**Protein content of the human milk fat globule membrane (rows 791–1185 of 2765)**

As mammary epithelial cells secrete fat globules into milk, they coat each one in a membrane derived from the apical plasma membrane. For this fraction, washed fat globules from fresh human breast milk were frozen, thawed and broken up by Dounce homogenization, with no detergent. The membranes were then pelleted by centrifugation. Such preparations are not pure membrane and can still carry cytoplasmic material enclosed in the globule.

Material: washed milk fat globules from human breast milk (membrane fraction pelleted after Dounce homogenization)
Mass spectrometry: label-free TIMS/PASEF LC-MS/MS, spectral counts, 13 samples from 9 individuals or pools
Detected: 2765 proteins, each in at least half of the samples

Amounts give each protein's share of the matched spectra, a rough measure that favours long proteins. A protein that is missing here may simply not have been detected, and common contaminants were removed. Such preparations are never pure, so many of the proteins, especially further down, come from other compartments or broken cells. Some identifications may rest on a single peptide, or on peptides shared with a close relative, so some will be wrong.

| Gene | Protein id | Amount (%) |
| --- | --- | --- |
| AIMP1 | Q12904 | 0.025 |
| ECPAS | Q5VYK3 | 0.025 |
| CHMP4B | Q9H444 | 0.025 |
| MARS1 | P56192 | 0.025 |
| ITCH | Q96J02 | 0.025 |
| DHRS3 | O75911 | 0.025 |
| TACSTD2 | P09758 | 0.025 |
| PON2 | Q15165 | 0.025 |
| SGPL1 | O95470 | 0.025 |
| YARS1 | P54577 | 0.025 |
| MLEC | Q14165 | 0.025 |
| CBS | P35520 | 0.025 |
| RIT1 | Q92963 | 0.025 |
| SMIM1 | B2RUZ4 | 0.025 |
| RPS8 | P62241 | 0.025 |
| ADGRF1 | Q5T601 | 0.025 |
| PNKD | Q8N490 | 0.025 |
| WDR37 | Q9Y2I8 | 0.025 |
| HLA-A | P04439 | 0.025 |
| SLC1A1 | P43005 | 0.025 |
| SLC2A9 | Q9NRM0 | 0.025 |
| GRHPR | Q9UBQ7 | 0.025 |
| AP3D1 | O14617 | 0.024 |
| ECH1 | Q13011 | 0.024 |
| EEF1B2 | P24534 | 0.024 |
| OSBPL9 | Q96SU4 | 0.024 |
| PEX11B | O96011 | 0.024 |
| TSN | Q15631 | 0.024 |
| DHDDS | Q86SQ9 | 0.024 |
| RAB11A | P62491 | 0.024 |
| VPS26A | O75436 | 0.024 |
| LPCAT1 | Q8NF37 | 0.024 |
| NANS | Q9NR45 | 0.024 |
| RPS9 | P46781 | 0.024 |
| PRKAA1 | Q13131 | 0.024 |
| SLCO4C1 | Q6ZQN7 | 0.024 |
| RALGAPB | Q86X10 | 0.024 |
| CD82 | P27701 | 0.024 |
| QSOX1 | O00391 | 0.024 |
| STX19 | Q8N4C7 | 0.024 |
| PODXL | O00592 | 0.024 |
| PSMD11 | O00231 | 0.024 |
| GOLPH3 | Q9H4A6 | 0.024 |
| PTPRA | P18433 | 0.024 |
| PSMC6 | P62333 | 0.024 |
| WBP2 | Q969T9 | 0.024 |
| PSMB1 | P20618 | 0.023 |
| WFS1 | O76024 | 0.023 |
| BROX | Q5VW32 | 0.023 |
| MIA3 | Q5JRA6 | 0.023 |
| EXOC4 | Q96A65 | 0.023 |
| GGT5 | P36269 | 0.023 |
| MGRN1 | O60291 | 0.023 |
| PACS1 | Q6VY07 | 0.023 |
| STK3 | Q13188 | 0.023 |
| SH3GLB1 | Q9Y371 | 0.023 |
| SRP72 | O76094 | 0.023 |
| TBC1D4 | O60343 | 0.023 |
| S100A16 | Q96FQ6 | 0.023 |
| RPS19 | P39019 | 0.023 |
| APOB | P04114 | 0.023 |
| DHRSX | Q8N5I4 | 0.023 |
| GET3 | O43681 | 0.023 |
| AGPAT1 | Q99943 | 0.023 |
| RPS21 | P63220 | 0.023 |
| SEPTIN2 | Q15019 | 0.023 |
| LMF1 | Q96S06 | 0.023 |
| NUS1 | Q96E22 | 0.023 |
| ABCF1 | Q8NE71 | 0.023 |
| ARPC4 | P59998 | 0.023 |
| IPO5 | O00410 | 0.023 |
| ATP5PO | P48047 | 0.023 |
| CDIPT | O14735 | 0.023 |
| CNNM3 | Q8NE01 | 0.023 |
| PLXND1 | Q9Y4D7 | 0.023 |
| RHOB | P62745 | 0.023 |
| PSMC2 | P35998 | 0.023 |
| MBOAT7 | Q96N66 | 0.023 |
| LRRC47 | Q8N1G4 | 0.023 |
| HYCC1 | Q9BYI3 | 0.023 |
| GOLPH3L | Q9H4A5 | 0.023 |
| NDUFA9 | Q16795 | 0.023 |
| CHMP7 | Q8WUX9 | 0.023 |
| PSME1 | Q06323 | 0.023 |
| RALB | P11234 | 0.023 |
| ARF6 | P62330 | 0.023 |
| PCMT1 | P22061 | 0.023 |
| PPP1R7 | Q15435 | 0.022 |
| HRAS | P01112 | 0.022 |
| VDAC2 | P45880 | 0.022 |
| COPS4 | Q9BT78 | 0.022 |
| UNC13B | O14795 | 0.022 |
| NDUFS1 | P28331 | 0.022 |
| GPD1 | P21695 | 0.022 |
| GYS1 | P13807 | 0.022 |
| MYO18A | Q92614 | 0.022 |
| G3BP1 | Q13283 | 0.022 |
| ERLEC1 | Q96DZ1 | 0.022 |
| UBA5 | Q9GZZ9 | 0.022 |
| PRXL2A | Q9BRX8 | 0.022 |
| GNAI1 | P63096 | 0.022 |
| EPS8L2 | Q9H6S3 | 0.022 |
| PSMA4 | P25789 | 0.022 |
| DNAJB6 | O75190 | 0.022 |
| TMTC3 | Q6ZXV5 | 0.022 |
| MBLAC2 | Q68D91 | 0.022 |
| PPP6C | O00743 | 0.022 |
| TUBB4B | P68371 | 0.022 |
| TARS1 | P26639 | 0.022 |
| TMEM205 | Q6UW68 | 0.022 |
| ADAM10 | O14672 | 0.022 |
| SNX5 | Q9Y5X3 | 0.022 |
| TMEM120A | Q9BXJ8 | 0.022 |
| HNRNPK | P61978 | 0.022 |
| MAPK13 | O15264 | 0.022 |
| DHCR7 | Q9UBM7 | 0.022 |
| IGF2R | P11717 | 0.022 |
| TMCO1 | Q9UM00 | 0.022 |
| DENND3 | A2RUS2 | 0.022 |
| NPEPPS | P55786 | 0.022 |
| PRKACB | P22694 | 0.022 |
| MAPK3 | P27361 | 0.021 |
| HADHB | P55084 | 0.021 |
| FLII | Q13045 | 0.021 |
| FNDC3A | Q9Y2H6 | 0.021 |
| ACE2 | Q9BYF1 | 0.021 |
| RBBP9 | O75884 | 0.021 |
| DIAPH1 | O60610 | 0.021 |
| PRKAR2A | P13861 | 0.021 |
| FIS1 | Q9Y3D6 | 0.021 |
| P0DOX7 | P0DOX7 | 0.021 |
| SLK | Q9H2G2 | 0.021 |
| SNAP47 | Q5SQN1 | 0.021 |
| TMEM14C | Q9P0S9 | 0.021 |
| MAP2K2/MAP2K1 | P36507 | 0.021 |
| ADAM9 | Q13443 | 0.021 |
| PSMD4 | P55036 | 0.021 |
| OLA1 | Q9NTK5 | 0.021 |
| GBF1 | Q92538 | 0.021 |
| TUBB4A | P04350 | 0.021 |
| UBE2L3 | P68036 | 0.021 |
| RDH14 | Q9HBH5 | 0.021 |
| DNPEP | Q9ULA0 | 0.021 |
| PNPLA6 | Q8IY17 | 0.021 |
| SLC7A2 | P52569 | 0.021 |
| AP1M2 | Q9Y6Q5 | 0.021 |
| PTP4A1 | Q93096 | 0.021 |
| CTNNA1 | P35221 | 0.021 |
| METAP1 | P53582 | 0.021 |
| CLPTM1L | Q96KA5 | 0.021 |
| CYB5B | O43169 | 0.021 |
| CAB39 | Q9Y376 | 0.021 |
| PSMA5 | P28066 | 0.021 |
| APOA4 | P06727 | 0.021 |
| MTDH | Q86UE4 | 0.021 |
| EMC3 | Q9P0I2 | 0.021 |
| SQOR | Q9Y6N5 | 0.021 |
| MSN | P26038 | 0.021 |
| RETSAT | Q6NUM9 | 0.021 |
| RPS6KA3 | P51812 | 0.02 |
| PXMP4 | Q9Y6I8 | 0.02 |
| VAMP8 | Q9BV40 | 0.02 |
| F2 | P00734 | 0.02 |
| MCTS1 | Q9ULC4 | 0.02 |
| NMT1 | P30419 | 0.02 |
| TTC39C | Q8N584 | 0.02 |
| SPTLC2 | O15270 | 0.02 |
| UBE4A | Q14139 | 0.02 |
| PTRH2 | Q9Y3E5 | 0.02 |
| MVK | Q03426 | 0.02 |
| TMEM125 | Q96AQ2 | 0.02 |
| SLC1A2 | P43004 | 0.02 |
| PROM2 | Q8N271 | 0.02 |
| EPHA7/EPHA6 | Q15375 | 0.02 |
| PRKCE | Q02156 | 0.02 |
| SEPTIN7 | Q16181 | 0.02 |
| RCN2 | Q14257 | 0.02 |
| F3 | P13726 | 0.02 |
| PBXIP1 | Q96AQ6 | 0.02 |
| RDH10 | Q8IZV5 | 0.02 |
| DNAJC13 | O75165 | 0.02 |
| PDCD10 | Q9BUL8 | 0.02 |
| MYH14 | Q7Z406 | 0.02 |
| LYPLA2 | O95372 | 0.02 |
| RASA2 | Q15283 | 0.02 |
| CLCA4 | Q14CN2 | 0.02 |
| FARSB | Q9NSD9 | 0.02 |
| MARCKSL1 | P49006 | 0.02 |
| CHMP5 | Q9NZZ3 | 0.02 |
| RPS6 | P62753 | 0.02 |
| ARRB1 | P49407 | 0.02 |
| CTSD | P07339 | 0.02 |
| CPNE1 | Q99829 | 0.02 |
| CLCC1 | Q96S66 | 0.02 |
| PSME2 | Q9UL46 | 0.02 |
| PTGR1 | Q14914 | 0.02 |
| MFSD6 | Q6ZSS7 | 0.02 |
| PAFAH1B1 | P43034 | 0.02 |
| SYAP1 | Q96A49 | 0.02 |
| AIDA | Q96BJ3 | 0.02 |
| ACAT1 | P24752 | 0.02 |
| PCCA | P05165 | 0.019 |
| SDF2L1 | Q9HCN8 | 0.019 |
| AGRN | O00468 | 0.019 |
| NARS1 | O43776 | 0.019 |
| GPT | P24298 | 0.019 |
| PTPRF | P10586 | 0.019 |
| ORAI1 | Q96D31 | 0.019 |
| PRDX3 | P30048 | 0.019 |
| DPEP1 | P16444 | 0.019 |
| NEK7 | Q8TDX7 | 0.019 |
| RAB29 | O14966 | 0.019 |
| OPLAH | O14841 | 0.019 |
| GNPAT | O15228 | 0.019 |
| PDIA5 | Q14554 | 0.019 |
| RAB27A | P51159 | 0.019 |
| TMED4 | Q7Z7H5 | 0.019 |
| AZGP1 | P25311 | 0.019 |
| DYNLRB1 | Q9NP97 | 0.019 |
| TPD52 | P55327 | 0.019 |
| SDHA | P31040 | 0.019 |
| COLGALT1 | Q8NBJ5 | 0.019 |
| EIF2B5 | Q13144 | 0.019 |
| AP2A2/AP2A1 | O94973 | 0.019 |
| RPL21 | P46778 | 0.019 |
| TMEM63A | O94886 | 0.019 |
| SEC14L2 | O76054 | 0.019 |
| RAP1B | P61224 | 0.019 |
| CLIC4 | Q9Y696 | 0.019 |
| FDPS | P14324 | 0.019 |
| PSMB4 | P28070 | 0.019 |
| ATP6V1G1 | O75348 | 0.019 |
| CADPS2 | Q86UW7 | 0.019 |
| TMEM33 | P57088 | 0.019 |
| CYB561D2 | O14569 | 0.019 |
| USP14 | P54578 | 0.019 |
| PGLS | O95336 | 0.019 |
| PAFAH1B3 | Q15102 | 0.019 |
| RPL37A | P61513 | 0.019 |
| NAPRT | Q6XQN6 | 0.019 |
| CYB5R1 | Q9UHQ9 | 0.019 |
| TMBIM1 | Q969X1 | 0.019 |
| GCA | P28676 | 0.019 |
| EIF4A2 | Q14240 | 0.019 |
| RER1 | O15258 | 0.019 |
| PEA15 | Q15121 | 0.019 |
| SQLE | Q14534 | 0.019 |
| SLC46A1 | Q96NT5 | 0.019 |
| KDELR2 | P33947 | 0.019 |
| SIRT2 | Q8IXJ6 | 0.019 |
| GBE1 | Q04446 | 0.019 |
| ARHGAP1 | Q07960 | 0.019 |
| GSPT1 | P15170 | 0.018 |
| HLA-B | P01889 | 0.018 |
| LDHA | P00338 | 0.018 |
| ERLIN1 | O75477 | 0.018 |
| PSMD10 | O75832 | 0.018 |
| GOLM2 | Q6P4E1 | 0.018 |
| CLINT1 | Q14677 | 0.018 |
| TCIRG1 | Q13488 | 0.018 |
| SOD2 | P04179 | 0.018 |
| DOCK1 | Q14185 | 0.018 |
| SSH3 | Q8TE77 | 0.018 |
| EIF1 | P41567 | 0.018 |
| INPP5A | Q14642 | 0.018 |
| PAICS | P22234 | 0.018 |
| RPLP1 | P05386 | 0.018 |
| PIGS | Q96S52 | 0.018 |
| MGST3 | O14880 | 0.018 |
| CAD | P27708 | 0.018 |
| LNPEP | Q9UIQ6 | 0.018 |
| PSMA7 | O14818 | 0.018 |
| RAP2B | P61225 | 0.018 |
| VPS4A | Q9UN37 | 0.018 |
| SNX1 | Q13596 | 0.018 |
| RPS10 | P46783 | 0.018 |
| YBX1 | P67809 | 0.018 |
| STK38 | Q15208 | 0.018 |
| STAT5B | P51692 | 0.018 |
| RPS20 | P60866 | 0.018 |
| TYK2 | P29597 | 0.018 |
| LPGAT1 | Q92604 | 0.018 |
| VPS4B | O75351 | 0.018 |
| TPRG1L | Q5T0D9 | 0.018 |
| SOD1 | P00441 | 0.018 |
| ABCF3 | Q9NUQ8 | 0.017 |
| ARF5 | P84085 | 0.017 |
| ALG1 | Q9BT22 | 0.017 |
| TLR1 | Q15399 | 0.017 |
| MTOR | P42345 | 0.017 |
| TJP2 | Q9UDY2 | 0.017 |
| ACAP2 | Q15057 | 0.017 |
| TXNDC17 | Q9BRA2 | 0.017 |
| GRK6 | P43250 | 0.017 |
| PLPBP | O94903 | 0.017 |
| ERGIC1 | Q969X5 | 0.017 |
| ATP1A1/ATP1A3 | P05023 | 0.017 |
| CERS4 | Q9HA82 | 0.017 |
| RAB17 | Q9H0T7 | 0.017 |
| CPTP | Q5TA50 | 0.017 |
| DNAJA2 | O60884 | 0.017 |
| PCDHB4 | Q9Y5E5 | 0.017 |
| ATP6V1E1 | P36543 | 0.017 |
| JCHAIN | P01591 | 0.017 |
| BSPRY | Q5W0U4 | 0.017 |
| BCAT2 | O15382 | 0.017 |
| ATP6V1H | Q9UI12 | 0.017 |
| DYNLL1 | P63167 | 0.017 |
| TMEM214 | Q6NUQ4 | 0.017 |
| PIP5K1C | O60331 | 0.017 |
| EIF2S2 | P20042 | 0.017 |
| RDX | P35241 | 0.017 |
| GRK2/GRK3 | P25098 | 0.017 |
| ITGA6 | P23229 | 0.017 |
| NCK1 | P16333 | 0.017 |
| DGAT1 | O75907 | 0.017 |
| PXMP2 | Q9NR77 | 0.017 |
| SEC13 | P55735 | 0.017 |
| VASP | P50552 | 0.017 |
| CSF2RA | P15509 | 0.017 |
| TMOD3 | Q9NYL9 | 0.017 |
| UBE3B | Q7Z3V4 | 0.017 |
| PFN1 | P07737 | 0.017 |
| TNFAIP8L2 | Q6P589 | 0.017 |
| USP15 | Q9Y4E8 | 0.017 |
| RPL30 | P62888 | 0.017 |
| ERGIC2 | Q96RQ1 | 0.017 |
| PGS1 | Q32NB8 | 0.017 |
| CSNK1G2 | P78368 | 0.016 |
| HADH | Q16836 | 0.016 |
| BCR | P11274 | 0.016 |
| ALDH3A2 | P51648 | 0.016 |
| HUWE1 | Q7Z6Z7 | 0.016 |
| STX5 | Q13190 | 0.016 |
| USO1 | O60763 | 0.016 |
| APPL2 | Q8NEU8 | 0.016 |
| SEC24D | O94855 | 0.016 |
| TXN | P10599 | 0.016 |
| TSNAX | Q99598 | 0.016 |
| AP3B1/AP3B2 | O00203 | 0.016 |
| TAP1 | Q03518 | 0.016 |
| PSMA6 | P60900 | 0.016 |
| MT-CO2 | P00403 | 0.016 |
| VPS28 | Q9UK41 | 0.016 |
| GNG12 | Q9UBI6 | 0.016 |
| UBQLN1 | Q9UMX0 | 0.016 |
| COPS3 | Q9UNS2 | 0.016 |
| SPCS1 | Q9Y6A9 | 0.016 |
| PIGO | Q8TEQ8 | 0.016 |
| VPS25 | Q9BRG1 | 0.016 |
| SARS1 | P49591 | 0.016 |
| FUT3/FUT6 | P21217 | 0.016 |
| TMEM135 | Q86UB9 | 0.016 |
| BAG6 | P46379 | 0.016 |
| RUVBL2 | Q9Y230 | 0.016 |
| ALDOC | P09972 | 0.016 |
| ASCC3 | Q8N3C0 | 0.016 |
| PDCD6 | O75340 | 0.016 |
| HAPLN3 | Q96S86 | 0.016 |
| SPPL2A | Q8TCT8 | 0.016 |
| RTCA | O00442 | 0.016 |
| GPHN | Q9NQX3 | 0.016 |
| STAT1 | P42224 | 0.016 |
| TXNL1 | O43396 | 0.016 |
| CALB2 | P22676 | 0.016 |
| CLSTN3 | Q9BQT9 | 0.016 |
| SSR3 | Q9UNL2 | 0.016 |
| ATP5F1C | P36542 | 0.016 |
| PAFAH1B2 | P68402 | 0.016 |
| H4C1 | P62805 | 0.016 |
| CASP6 | P55212 | 0.016 |
| AIMP2 | Q13155 | 0.016 |
| SLC25A1 | P53007 | 0.016 |
| RAB15 | P59190 | 0.015 |
| OSBPL8 | Q9BZF1 | 0.015 |
| HVCN1 | Q96D96 | 0.015 |
| F11R | Q9Y624 | 0.015 |
| STAMBP | O95630 | 0.015 |
| MCCC2 | Q9HCC0 | 0.015 |
| ALG9 | Q9H6U8 | 0.015 |
| HSD17B2 | P37059 | 0.015 |
| HSD17B10 | Q99714 | 0.015 |
| MIA2 | Q96PC5 | 0.015 |
| RAN | P62826 | 0.015 |
| CAMK2D | Q13557 | 0.015 |
| LIN7C | Q9NUP9 | 0.015 |
| COPS2 | P61201 | 0.015 |
| TRIM4 | Q9C037 | 0.015 |
| GPI | P06744 | 0.015 |
| TGM2 | P21980 | 0.015 |
| ISOC1 | Q96CN7 | 0.015 |
| CAPRIN1 | Q14444 | 0.015 |
| ATP5MF | P56134 | 0.015 |
| BAIAP2 | Q9UQB8 | 0.015 |
| PRRG1 | O14668 | 0.015 |